**Complement C4-A isoform 1 preproprotein (A0A480VVV0) in Sus scrofa**

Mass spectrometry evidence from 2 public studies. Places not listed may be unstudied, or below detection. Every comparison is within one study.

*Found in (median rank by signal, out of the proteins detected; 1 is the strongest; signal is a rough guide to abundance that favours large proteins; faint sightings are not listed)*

small intestine submucosa [rank 37 of 1300 (1 study)]
vocal fold [rank 230 of 1600 (1 study)]
artery [rank 600 of 2100 (1 study)]